Homo sapiens SLC9B2, Sodium/hydrogen exchanger 9B2

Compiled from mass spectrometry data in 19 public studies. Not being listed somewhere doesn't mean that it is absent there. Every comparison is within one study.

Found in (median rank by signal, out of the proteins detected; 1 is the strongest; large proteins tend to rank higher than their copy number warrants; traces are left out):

Mast97 cells | rank 1100 of 8700 (1 study)
MAST109 cells | rank 1300 of 8700 (1 study)
KCNR cells | rank 1400 of 8700 (1 study)
meningioma | rank 820 of 2100 (1 study)
semen | rank 1200 of 1800 (1 study)
hepatocytes | rank 2600 of 5100 (3 studies, 2600 to 2800)
low-grade serous ovarian carcinoma cell lines | rank 3200 of 5500 (1 study)
valve interstitial cells | rank 4300 of 7600 (1 study)
iPSC-derived neurons | rank 4000 of 6600 (1 study)
BE(2)-C cells | rank 5000 of 7400 (1 study)

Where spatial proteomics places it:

plasma membrane | iNeurons

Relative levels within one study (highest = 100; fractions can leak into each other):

hepatocytes 100, hepatic stellate cells 23, liver sinusoidal endothelial cells 8, Kupffer cells 6
MHH-CALL-2 cells 100, KARPAS-45 cells 83, LC4-1 cells 75, COG-LL-356h cells 74, down to REH cells 20

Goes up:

doxycycline-induced EWSR1-FLI1 knockdown vs untreated [human A673 Ewing sarcoma cells with doxycycline-inducible EWSR1-FLI1 shRNA]: 2.4x (n=3)
doxycycline-induced EWSR1-FLI1 knockdown vs untreated [human EW-22 Ewing sarcoma cells with doxycycline-inducible EWSR1-FLI1 shRNA]: 2.1x (n=3)
doxycycline-induced EWSR1-FLI1 knockdown vs untreated [human EW-7 Ewing sarcoma cells with doxycycline-inducible EWSR1-FLI1 shRNA]: 3.9x (n=3)
replicative senescent vs proliferative [NP-40-soluble fraction of human IMR90 lung fibroblasts]: 1.9x (n=4)
doxycycline-induced EWSR1-FLI1 knockdown vs untreated [human MHH-ES-1 Ewing sarcoma cells with doxycycline-inducible EWSR1-FLI1 shRNA]: 2.9x (n=3)
doxycycline-induced EWSR1-FLI1 knockdown vs untreated [human RD-ES Ewing sarcoma cells with doxycycline-inducible EWSR1-FLI1 shRNA]: 2.5x (n=3)
day 8 vs day 0 of neuronal induction, 2D culture [human ReNcell neural stem cells differentiated into neurons]: 1.6x (n=2)
day 18 vs day 0 of neuronal induction, 2D culture [human ReNcell neural stem cells differentiated into neurons]: 1.8x (n=2)
day 8 vs day 0 of neuronal induction, 3D culture [human ReNcell neural stem cells differentiated into neurons]: 1.4x (n=2)
doxycycline-induced EWSR1-FLI1 knockdown vs untreated [human TC-32 Ewing sarcoma cells with doxycycline-inducible EWSR1-FLI1 shRNA]: 2x (n=3)

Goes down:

doxycycline-induced EWSR1-ERG knockdown vs untreated [human CHLA-25 Ewing sarcoma cells with doxycycline-inducible EWSR1-ERG shRNA]: 1.7x (n=3)
iPSC 201B7 vs parental dermal fibroblasts [human induced pluripotent stem cells 201B7 vs human dermal fibroblasts HDF1388 in culture]: quantified only in Fibroblasts (n=3)
JNJ-64619178 plus indisulam (96 h) vs DMSO [human PSN1 pancreatic cancer cells]: 1.8x (n=8)

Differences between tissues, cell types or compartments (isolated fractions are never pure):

density fraction 4 (endo-lysosomal-enriched EVs) vs fraction 1 (plasma membrane-enriched EVs) [extracellular vesicles isolated by density gradient from postmortem brain tissue of individuals with Alzheimer's disease]: 2.2x higher (n=8)
hepatic stellate cells vs hepatocytes [Homo sapiens]: 3.7x lower (n=3)
liver sinusoidal endothelial cells vs hepatocytes [Homo sapiens]: 9.6x lower (n=3)

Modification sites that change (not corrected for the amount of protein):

S49 phosphorylation (Q86UD5): DYRK1A(WT)-SFB overexpression vs parental [human RPE-1 retinal pigment epithelial cells]: 1.4x higher (n=4)
S49 phosphorylation (Q86UD5): kinase-dead DYRK1A(K188R)-SFB vs wild-type DYRK1A-SFB overexpression [human RPE-1 retinal pigment epithelial cells]: 1.4x lower (n=4)